Title: RBM8A RNA-binding protein 8A in Gallus gallus

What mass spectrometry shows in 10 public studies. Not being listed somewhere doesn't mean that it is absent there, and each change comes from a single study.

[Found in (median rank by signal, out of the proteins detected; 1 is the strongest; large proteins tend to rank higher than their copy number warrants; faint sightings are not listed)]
chondrogenic micromass culture  no. 750 of 5900 (1 study)
DT40 cells  no. 1000 of 5100 (2 studies, 500 to 1500)
skeletal muscle  no. 580 of 1000 (1 study)
midbrain  no. 1600 of 5800 (1 study)
liver  no. 1700 of 3300 (2 studies, 830 to 2500)
embryonic fibroblasts  no. 1600 of 2300 (1 study)
brain  no. 2600 of 6300 (1 study)
bursa of Fabricius (Gallus gallus with Reticuloendotheliosis virus)  no. 2500 of 5600 (1 study)

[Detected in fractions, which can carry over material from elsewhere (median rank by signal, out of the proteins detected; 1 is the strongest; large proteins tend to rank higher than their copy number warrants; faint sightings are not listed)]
DT40 cells, chromatin  no. 250 of 4200 (1 study)

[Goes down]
day 6 vs day 1 of chondrogenic culture [chondrogenic micromass cultures from chicken embryonic limb bud chondroprogenitor cells]: 2-fold (n=3)

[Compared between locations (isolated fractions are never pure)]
migrasomes (collagen) vs cell body [Gallus gallus embryo cells]: 2-fold lower (n=3)
migrasomes (trypsin) vs cell body [Gallus gallus embryo cells]: 2.2-fold lower (n=2)